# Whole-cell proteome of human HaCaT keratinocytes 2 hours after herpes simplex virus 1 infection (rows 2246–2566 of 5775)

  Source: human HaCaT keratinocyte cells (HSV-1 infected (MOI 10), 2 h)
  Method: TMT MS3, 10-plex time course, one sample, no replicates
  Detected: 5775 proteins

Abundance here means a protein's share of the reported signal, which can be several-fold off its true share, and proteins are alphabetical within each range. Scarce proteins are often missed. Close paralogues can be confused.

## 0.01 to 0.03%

| gene | accession | protein name |
| --- | --- | --- |
| ABCF3 | Q9NUQ8 | ATP-binding cassette sub-family F member 3 |
| ACO1 | P21399 | Cytoplasmic aconitate hydratase |
| AP2A2 | O94973 | AP-2 complex subunit alpha-2 |
| APLP2 | Q06481 | Amyloid beta precursor like protein 2 |
| ARHGAP17 | Q68EM7 | Rho GTPase-activating protein 17 |
| ARID4B | Q4LE39 | AT-rich interactive domain-containing protein 4B |
| ARMT1 | Q9H993 | Damage-control phosphatase ARMT1 |
| ASL | P04424 | Argininosuccinate lyase |
| ATAD3A | Q9NVI7 | ATPase family AAA domain-containing protein 3A |
| ATP2A3 | Q93084 | Sarcoplasmic/endoplasmic reticulum calcium ATPase 3 |
| ATP2C1 | P98194 | Calcium-transporting ATPase type 2C member 1 |
| BCL10 | O95999 | B-cell lymphoma/leukemia 10 |
| BOLA2 | Q9H3K6 | BolA-like protein 2 |
| CASP8 | Q14790 | Caspase-8 |
| CD276 | Q5ZPR3 | CD276 antigen |
| CDA | P32320 | Cytidine deaminase |
| CEP170B | Q9Y4F5 | Centrosomal protein of 170 kDa protein B |
| CISD1 | Q9NZ45 | CDGSH iron-sulfur domain-containing protein 1 |
| CLIC4 | Q9Y696 | Chloride intracellular channel protein 4 |
| CLTA | P09496 | Clathrin light chain A |
| CPOX | P36551 | Oxygen-dependent coproporphyrinogen-III oxidase, mitochondrial |
| CSTF2 | P33240 | Cleavage stimulation factor subunit 2 |
| CTCF | P49711 | Transcriptional repressor CTCF |
| DBN1 | Q16643 | Drebrin |
| DCTN4 | Q9UJW0 | Dynactin subunit 4 |
| DCXR | Q7Z4W1 | L-xylulose reductase |
| DDX41 | Q9UJV9 | Probable ATP-dependent RNA helicase DDX41 |
| DECR1 | Q16698 | 2,4-dienoyl-CoA reductase [(3E)-enoyl-CoA-producing], mitochondrial |
| DENND10 | Q8TCE6 | DENN domain-containing protein 10 |
| DHX57 | Q6P158 | Putative ATP-dependent RNA helicase DHX57 |
| DNMBP | Q6XZF7 | Dynamin-binding protein |
| DTD1 | Q8TEA8 | D-aminoacyl-tRNA deacylase 1 |
| EEFSEC | P57772 | Selenocysteine-specific elongation factor |
| EHBP1L1 | Q8N3D4 | EH domain-binding protein 1-like protein 1 |
| EIF2D | P41214 | Eukaryotic translation initiation factor 2D |
| EMC8 | O43402 | ER membrane protein complex subunit 8 |
| ERCC6L | Q2NKX8 | DNA excision repair protein ERCC-6-like |
| ESRP2 | Q9H6T0 | Epithelial splicing regulatory protein 2 |
| EWSR1 | Q01844 | RNA-binding protein EWS |
| EXOC3 | O60645 | Exocyst complex component 3 |
| EXOSC7 | Q15024 | Exosome complex component RRP42 |
| F3 | P13726 | Tissue factor |
| FABP5 | Q01469 | Fatty acid-binding protein 5 |
| FAH | P16930 | Fumarylacetoacetase |
| FAHD2A | Q96GK7 | Oxaloacetate tautomerase FAHD2A, mitochondrial |
| GALE | Q14376 | UDP-glucose 4-epimerase |
| GHITM | Q9H3K2 | Growth hormone-inducible transmembrane protein |
| GPS1 | Q13098 | COP9 signalosome complex subunit 1 |
| GRWD1 | Q9BQ67 | Glutamate-rich WD repeat-containing protein 1 |
| GSK3B | P49841 | Glycogen synthase kinase-3 beta |
| GTPBP1 | O00178 | GTP-binding protein 1 |
| HOOK1 | Q9UJC3 | Protein Hook homolog 1 |
| IDH3G | P51553 | Isocitrate dehydrogenase [NAD] subunit gamma, mitochondrial |
| IFIT1 | P09914 | Antiviral innate immune response effector IFIT1 |
| INTS1 | Q8N201 | Integrator complex subunit 1 |
| ISYNA1 | Q9NPH2 | Inositol-3-phosphate synthase 1 |
| LANCL1 | O43813 | Glutathione S-transferase LANCL1 |
| LGALS8 | O00214 | Galectin-8 |
| LLGL1 | Q15334 | Lethal(2) giant larvae protein homolog 1 |
| LSM7 | Q9UK45 | U6 snRNA-associated Sm-like protein LSm7 |
| LSS | P48449 | Lanosterol synthase |
| LTN1 | O94822 | E3 ubiquitin-protein ligase listerin |
| MCM10 | Q7L590 | Protein MCM10 homolog |
| MCU | Q8NE86 | Calcium uniporter protein, mitochondrial |
| MED16 | Q9Y2X0 | Mediator of RNA polymerase II transcription subunit 16 |
| MESD | Q14696 | LRP chaperone MESD |
| MFN2 | O95140 | Mitofusin-2 |
| MIDEAS | Q6PJG2 | Mitotic deacetylase-associated SANT domain protein |
| MLKL | Q8NB16 | Mixed lineage kinase domain-like protein |
| MPHOSPH6 | Q99547 | M-phase phosphoprotein 6 |
| MPI | P34949 | Mannose-6-phosphate isomerase |
| MRPL16 | Q9NX20 | Large ribosomal subunit protein uL16m |
| MRPL37 | Q9BZE1 | Large ribosomal subunit protein mL37 |
| MRPL58 | Q14197 | Large ribosomal subunit protein mL62 |
| MRPS12 | O15235 | Small ribosomal subunit protein uS12m |
| MRPS18B | Q9Y676 | Small ribosomal subunit protein mS40 |
| MRPS34 | P82930 | Small ribosomal subunit protein mS34 |
| MT1E | P04732 | Metallothionein-1E |
| MTHFD2 | P13995 | Bifunctional methylenetetrahydrofolate dehydrogenase/cyclohydrolase, mitochondrial |
| MYO9B | Q13459 | Unconventional myosin-IXb |
| NCBP3 | Q53F19 | Nuclear cap-binding protein subunit 3 |
| NCOA5 | Q9HCD5 | Nuclear receptor coactivator 5 |
| NCOR1 | O75376 | Nuclear receptor corepressor 1 |
| NDC1 | Q9BTX1 | Nucleoporin NDC1 |
| NELFCD | Q8IXH7 | Negative elongation factor C/D |
| NF1 | P21359 | Neurofibromin |
| NFAT5 | O94916 | Nuclear factor of activated T-cells 5 |
| NGDN | Q8NEJ9 | Neuroguidin |
| NSD2 | O96028 | Histone-lysine N-methyltransferase NSD2 |
| NSL1 | Q96IY1 | Kinetochore-associated protein NSL1 homolog |
| NSRP1 | Q9H0G5 | Nuclear speckle splicing regulatory protein 1 |
| NT5C3A | Q9H0P0 | Cytosolic 5'-nucleotidase 3A |
| NUDCD1 | Q96RS6 | NudC domain-containing protein 1 |
| NUFIP1 | Q9UHK0 | FMR1-interacting protein NUFIP1 |
| OCRL | Q01968 | Inositol polyphosphate 5-phosphatase OCRL |
| ORC1 | Q13415 | Origin recognition complex subunit 1 |
| OSBPL11 | Q9BXB4 | Oxysterol-binding protein-related protein 11 |
| OSBPL8 | Q9BZF1 | Oxysterol-binding protein-related protein 8 |
| OTUD6B | Q8N6M0 | Deubiquitinase OTUD6B |
| OTULIN | Q96BN8 | Ubiquitin thioesterase otulin |
| PAK1IP1 | Q9NWT1 | p21-activated protein kinase-interacting protein 1 |
| PARP14 | Q460N5 | Protein mono-ADP-ribosyltransferase PARP14 |
| PATL1 | Q86TB9 | Protein PAT1 homolog 1 |
| PGRMC1 | O00264 | Membrane-associated progesterone receptor component 1 |
| PNO1 | Q9NRX1 | RNA-binding protein PNO1 |
| POLD3 | Q15054 | DNA polymerase delta subunit 3 |
| POLE3 | Q9NRF9 | DNA polymerase epsilon subunit 3 |
| POLR2C | P19387 | DNA-directed RNA polymerase II subunit RPB3 |
| PPIL2 | Q13356 | RING-type E3 ubiquitin-protein ligase PPIL2 |
| PPP2CB | P62714 | Serine/threonine-protein phosphatase 2A catalytic subunit beta isoform |
| PPP2R5A | Q15172 | Serine/threonine-protein phosphatase 2A 56 kDa regulatory subunit alpha isoform |
| PPP3R1 | P63098 | Calcineurin subunit B type 1 |
| PPT1 | P50897 | Palmitoyl-protein thioesterase 1 |
| PRC1 | O43663 | Protein regulator of cytokinesis 1 |
| PRKAR1A | P10644 | cAMP-dependent protein kinase type I-alpha regulatory subunit |
| PRORP | O15091 | Mitochondrial ribonuclease P catalytic subunit |
| PRPF38B | Q5VTL8 | Pre-mRNA-splicing factor 38B |
| PRRC2A | P48634 | Protein PRRC2A |
| PSMB3 | P49720 | Proteasome subunit beta type-3 |
| PTCD3 | Q96EY7 | Small ribosomal subunit protein mS39 |
| PTGR2 | Q8N8N7 | Prostaglandin reductase 2 |
| PTPN2 | P17706 | Tyrosine-protein phosphatase non-receptor type 2 |
| PUM1 | Q14671 | Pumilio homolog 1 |
| QSER1 | Q2KHR3 | Glutamine and serine-rich protein 1 |
| RAP2B | P61225 | Ras-related protein Rap-2b |
| RBM34 | P42696 | RNA-binding protein 34 |
| RPL39 | P62891 | Large ribosomal subunit protein eL39 |
| RRM2 | P31350 | Ribonucleoside-diphosphate reductase subunit M2 |
| RSL24D1 | Q9UHA3 | Probable ribosome biogenesis protein RLP24 |
| S100A16 | Q96FQ6 | Protein S100-A16 |
| SCRIB | Q14160 | Protein scribble homolog |
| SEC14L2 | O76054 | SEC14-like protein 2 |
| SEL1L | Q9UBV2 | Protein sel-1 homolog 1 |
| SETD3 | Q86TU7 | Actin-histidine N-methyltransferase |
| SF3B6 | Q9Y3B4 | Splicing factor 3B subunit 6 |
| SH3BGRL | O75368 | Adapter SH3BGRL |
| SKA1 | Q96BD8 | SKA complex subunit 1 |
| SKIC8 | Q9GZS3 | Superkiller complex protein 8 |
| SLC16A1 | P53985 | Monocarboxylate transporter 1 |
| SLC25A12 | O75746 | Electrogenic aspartate/glutamate antiporter SLC25A12, mitochondrial |
| SMARCC1 | Q92922 | SWI/SNF complex subunit SMARCC1 |
| SPECC1 | Q5M775 | Cytospin-B |
| SPEN | Q96T58 | Msx2-interacting protein |
| SSR4 | P51571 | Translocon-associated protein subunit delta |
| STAT6 | P42226 | Signal transducer and activator of transcription 6 |
| STK26 | Q9P289 | Serine/threonine-protein kinase 26 |
| STK38 | Q15208 | Serine/threonine-protein kinase 38 |
| SURF2 | Q15527 | Surfeit locus protein 2 |
| TBCD | Q9BTW9 | Tubulin-specific chaperone D |
| TBK1 | Q9UHD2 | Serine/threonine-protein kinase TBK1 |
| TIMM9 | Q9Y5J7 | Mitochondrial import inner membrane translocase subunit Tim9 |
| TKFC | Q3LXA3 | Triokinase/FMN cyclase |
| TLE4 | Q04727 | Transducin-like enhancer protein 4 |
| TMEM43 | Q9BTV4 | Transmembrane protein 43 |
| TOPBP1 | Q92547 | DNA topoisomerase 2-binding protein 1 |
| TTC27 | Q6P3X3 | Tetratricopeptide repeat protein 27 |
| TUBB6 | Q9BUF5 | Tubulin beta-6 chain |
| TXNDC9 | O14530 | Thioredoxin domain-containing protein 9 |
| TXNRD2 | Q9NNW7 | Thioredoxin reductase 2, mitochondrial |
| UBE2M | P61081 | NEDD8-conjugating enzyme Ubc12 |
| UBR2 | Q8IWV8 | E3 ubiquitin-protein ligase UBR2 |
| UFM1 | P61960 | Ubiquitin-fold modifier 1 |
| USP39 | Q53GS9 | Ubiquitin carboxyl-terminal hydrolase 39 |
| USP48 | Q86UV5 | Ubiquitin carboxyl-terminal hydrolase 48 |
| VIPAS39 | Q9H9C1 | Spermatogenesis-defective protein 39 homolog |
| VPS33B | Q9H267 | Vacuolar protein sorting-associated protein 33B |
| VPS39 | Q96JC1 | Vam6/Vps39-like protein |
| WDR46 | O15213 | WD repeat-containing protein 46 |
| YARS2 | Q9Y2Z4 | Tyrosine--tRNA ligase, mitochondrial |
| YTHDC2 | Q9H6S0 | 3'-5' RNA helicase YTHDC2 |
| YTHDF1 | Q9BYJ9 | YTH domain-containing family protein 1 |
| ZC3H7B | Q9UGR2 | Zinc finger CCCH domain-containing protein 7B |
| ZFYVE16 | Q7Z3T8 | Zinc finger FYVE domain-containing protein 16 |

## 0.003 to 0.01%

| symbol | protein id | name |
| --- | --- | --- |
| AACS | Q86V21 | Acetoacetyl-CoA synthetase |
| ACAT2 | Q9BWD1 | Acetyl-CoA acetyltransferase, cytosolic |
| AGK | Q53H12 | Acylglycerol kinase, mitochondrial |
| AGO3 | Q9H9G7 | Protein argonaute-3 |
| AKAP17A | Q02040 | A-kinase anchor protein 17A |
| ANKLE2 | Q86XL3 | Ankyrin repeat and LEM domain-containing protein 2 |
| ARFGAP1 | Q8N6T3 | ADP-ribosylation factor GTPase-activating protein 1 |
| ARHGAP5 | Q13017 | Rho GTPase-activating protein 5 |
| ARIH1 | Q9Y4X5 | E3 ubiquitin-protein ligase ARIH1 |
| ARMC8 | Q8IUR7 | Armadillo repeat-containing protein 8 |
| BCAP29 | Q9UHQ4 | B-cell receptor-associated protein 29 |
| BIRC2 | Q13490 | Baculoviral IAP repeat-containing protein 2 |
| C1QBP | Q07021 | Complement component 1 Q subcomponent-binding protein, mitochondrial |
| CAPZA2 | P47755 | F-actin-capping protein subunit alpha-2 |
| CD151 | P48509 | CD151 antigen |
| CD46 | P15529 | Membrane cofactor protein |
| CDC16 | Q13042 | Cell division cycle protein 16 homolog |
| CFAP20 | Q9Y6A4 | Cilia- and flagella-associated protein 20 |
| CHAF1B | Q13112 | Chromatin assembly factor 1 subunit B |
| CHD9 | Q3L8U1 | Chromodomain-helicase-DNA-binding protein 9 |
| CHP1 | Q99653 | Calcineurin B homologous protein 1 |
| CISD2 | Q8N5K1 | CDGSH iron-sulfur domain-containing protein 2 |
| CLASP2 | O75122 | CLIP-associating protein 2 |
| CLCC1 | Q96S66 | Chloride channel CLIC-like protein 1 |
| COMMD10 | Q9Y6G5 | COMM domain-containing protein 10 |
| COMMD4 | Q9H0A8 | COMM domain-containing protein 4 |
| COPG2 | Q9UBF2 | Coatomer subunit gamma-2 |
| COPS6 | Q7L5N1 | COP9 signalosome complex subunit 6 |
| CRLF3 | Q8IUI8 | Cytokine receptor-like factor 3 |
| CSTB | P04080 | Cystatin-B |
| CTPS2 | Q9NRF8 | CTP synthase 2 |
| CWC27 | Q6UX04 | Spliceosome-associated protein CWC27 homolog |
| CYB5R1 | Q9UHQ9 | NADH-cytochrome b5 reductase 1 |
| DAAM1 | Q9Y4D1 | Disheveled-associated activator of morphogenesis 1 |
| DRG2 | P55039 | Developmentally-regulated GTP-binding protein 2 |
| DSN1 | Q9H410 | Kinetochore-associated protein DSN1 homolog |
| DTYMK | P23919 | Thymidylate kinase |
| ECHDC1 | Q9NTX5 | Ethylmalonyl-CoA decarboxylase |
| ECT2 | Q9H8V3 | Protein ECT2 |
| EDIL3 | O43854 | EGF-like repeat and discoidin I-like domain-containing protein 3 |
| EIF4G3 | O43432 | Eukaryotic translation initiation factor 4 gamma 3 |
| ERGIC3 | Q9Y282 | Endoplasmic reticulum-Golgi intermediate compartment protein 3 |
| EXOSC6 | Q5RKV6 | Exosome complex component MTR3 |
| FAHD1 | Q6P587 | Oxaloacetate tautomerase FAHD1, mitochondrial |
| FARSA | Q9Y285 | Phenylalanine--tRNA ligase alpha subunit |
| FGFBP1 | Q14512 | Fibroblast growth factor-binding protein 1 |
| FNBP4 | Q8N3X1 | Formin-binding protein 4 |
| FRA10AC1 | Q70Z53 | Protein FRA10AC1 |
| GLS | O94925 | Glutaminase kidney isoform, mitochondrial |
| GMPPB | Q9Y5P6 | Mannose-1-phosphate guanylyltransferase catalytic subunit beta |
| GNA12 | Q03113 | Guanine nucleotide-binding protein subunit alpha-12 |
| GNAI2 | P04899 | Guanine nucleotide-binding protein G(i) subunit alpha-2 |
| GOLPH3 | Q9H4A6 | Golgi phosphoprotein 3 |
| GPX4 | P36969 | Phospholipid hydroperoxide glutathione peroxidase GPX4 |
| GTF2H1 | P32780 | General transcription factor IIH subunit 1 |
| GTF3C3 | Q9Y5Q9 | General transcription factor 3C polypeptide 3 |
| GTF3C4 | Q9UKN8 | General transcription factor 3C polypeptide 4 |
| HEATR5B | Q9P2D3 | HEAT repeat-containing protein 5B |
| HNRNPA0 | Q13151 | Heterogeneous nuclear ribonucleoprotein A0 |
| HOOK3 | Q86VS8 | Protein Hook homolog 3 |
| IPO4 | Q8TEX9 | Importin-4 |
| ISOC1 | Q96CN7 | Isochorismatase domain-containing protein 1 |
| ITSN1 | Q15811 | Intersectin-1 |
| KIAA1143 | Q96AT1 | Uncharacterized protein KIAA1143 |
| KIF2A | O00139 | Kinesin-like protein KIF2A |
| KLC3 | Q6P597 | Kinesin light chain 3 |
| LEMD2 | Q8NC56 | LEM domain-containing protein 2 |
| LRRC57 | Q8N9N7 | Leucine-rich repeat-containing protein 57 |
| MAIP1 | Q8WWC4 | m-AAA protease-interacting protein 1, mitochondrial |
| MARK3 | P27448 | MAP/microtubule affinity-regulating kinase 3 |
| MDC1 | Q14676 | Mediator of DNA damage checkpoint protein 1 |
| MED1 | Q15648 | Mediator of RNA polymerase II transcription subunit 1 |
| MELTF | P08582 | Melanotransferrin |
| METTL2A | Q96IZ6 | tRNA N(3)-cytidine methyltransferase METTL2A |
| MIA2 | Q96PC5 | Melanoma inhibitory activity protein 2 |
| MIER1 | Q8N108 | Mesoderm induction early response protein 1 |
| MINK1 | Q8N4C8 | Misshapen-like kinase 1 |
| MIS18BP1 | Q6P0N0 | Mis18-binding protein 1 |
| MMUT | P22033 | Methylmalonyl-CoA mutase, mitochondrial |
| MRPL12 | P52815 | Large ribosomal subunit protein bL12m |
| MRPL46 | Q9H2W6 | Large ribosomal subunit protein mL46 |
| MTERF3 | Q96E29 | Transcription termination factor 3, mitochondrial |
| MTX2 | O75431 | Metaxin-2 |
| NARS2 | Q96I59 | Asparaginyl-tRNA synthetase |
| NDUFA2 | O43678 | NADH dehydrogenase [ubiquinone] 1 alpha subcomplex subunit 2 |
| NDUFA9 | Q16795 | NADH dehydrogenase [ubiquinone] 1 alpha subcomplex subunit 9, mitochondrial |
| NDUFS8 | O00217 | NADH dehydrogenase [ubiquinone] iron-sulfur protein 8, mitochondrial |
| NEDD1 | Q8NHV4 | Protein NEDD1 |
| NEDD4L | Q96PU5 | E3 ubiquitin-protein ligase NEDD4-like |
| NF2 | P35240 | Merlin |
| NLN | Q9BYT8 | Neurolysin, mitochondrial |
| NOP9 | Q86U38 | Nucleolar protein 9 |
| NSD3 | Q9BZ95 | Histone-lysine N-methyltransferase NSD3 |
| NUP160 | Q12769 | Nuclear pore complex protein Nup160 |
| OFD1 | O75665 | Centriole and centriolar satellite protein OFD1 |
| PAPOLA | P51003 | Poly(A) polymerase alpha |
| PARD3 | Q8TEW0 | Partitioning defective 3 homolog |
| PARG | Q86W56 | Poly(ADP-ribose) glycohydrolase |
| PDCD10 | Q9BUL8 | Programmed cell death protein 10 |
| PELO | Q9BRX2 | Protein pelota homolog |
| PLCB3 | Q01970 | 1-phosphatidylinositol 4,5-bisphosphate phosphodiesterase beta-3 |
| PLEK2 | Q9NYT0 | Pleckstrin-2 |
| PLOD1 | Q02809 | Procollagen-lysine,2-oxoglutarate 5-dioxygenase 1 |
| PNKP | Q96T60 | Bifunctional polynucleotide phosphatase/kinase |
| POF1B | Q8WVV4 | Protein POF1B |
| POGLUT2 | Q6UW63 | Protein O-glucosyltransferase 2 |
| PPM1F | P49593 | Protein phosphatase 1F |
| PPP2R1B | P30154 | Serine/threonine-protein phosphatase 2A 65 kDa regulatory subunit A beta isoform |
| PSTPIP2 | Q9H939 | Proline-serine-threonine phosphatase-interacting protein 2 |
| RAB11FIP1 | Q6WKZ4 | Rab11 family-interacting protein 1 |
| RAB13 | P51153 | Ras-related protein Rab-13 |
| RAB2A | P61019 | Ras-related protein Rab-2A |
| RAI14 | Q9P0K7 | Ankycorbin |
| RBBP5 | Q15291 | Retinoblastoma-binding protein 5 |
| RCOR3 | Q9P2K3 | REST corepressor 3 |
| RFC4 | P35249 | Replication factor C subunit 4 |
| RICTOR | Q6R327 | Rapamycin-insensitive companion of mTOR |
| RNF214 | Q8ND24 | RING finger protein 214 |
| RNMT | O43148 | mRNA cap guanine-N(7) methyltransferase |
| RPS29 | P62273 | Small ribosomal subunit protein uS14 |
| RRP7A | Q9Y3A4 | Ribosomal RNA-processing protein 7 homolog A |
| SETD2 | Q9BYW2 | Histone-lysine N-methyltransferase SETD2 |
| SH3BP4 | Q9P0V3 | SH3 domain-binding protein 4 |
| SLC25A6 | P12236 | ADP/ATP translocase 3 |
| SMAD4 | Q13485 | Mothers against decapentaplegic homolog 4 |
| SPTBN4 | Q9H254 | Spectrin beta chain, non-erythrocytic 4 |
| SQSTM1 | Q13501 | Sequestosome-1 |
| SUMO1 | P63165 | Small ubiquitin-related modifier 1 |
| SUZ12 | Q15022 | Polycomb protein SUZ12 |
| TASOR | Q9UK61 | Protein TASOR |
| TBC1D9B | Q66K14 | TBC1 domain family member 9B |
| TEX10 | Q9NXF1 | Testis-expressed protein 10 |
| THUMPD3 | Q9BV44 | tRNA (guanine(6)-N(2))-methyltransferase THUMP3 |
| TM9SF3 | Q9HD45 | Transmembrane 9 superfamily member 3 |
| TMOD1 | P28289 | Tropomodulin-1 |
| TRAFD1 | O14545 | TRAF-type zinc finger domain-containing protein 1 |
| TSFM | P43897 | Elongation factor Ts, mitochondrial |
| UBE2H | P62256 | Ubiquitin-conjugating enzyme E2 H |
| UBE4A | Q14139 | Ubiquitin conjugation factor E4 A |
| UBE4B | O95155 | Ubiquitin conjugation factor E4 B |
| UBXN1 | Q04323 | UBX domain-containing protein 1 |
| URI1 | O94763 | Unconventional prefoldin RPB5 interactor 1 |
| VPS11 | Q9H270 | Vacuolar protein sorting-associated protein 11 homolog |
| VTA1 | Q9NP79 | Vacuolar protein sorting-associated protein VTA1 homolog |
| WDR77 | Q9BQA1 | Methylosome protein WDR77 |
| YES1 | P07947 | Tyrosine-protein kinase Yes |
| ZMYM2 | Q9UBW7 | Zinc finger MYM-type protein 2 |
| ZZEF1 | O43149 | Zinc finger ZZ-type and EF-hand domain-containing protein 1 |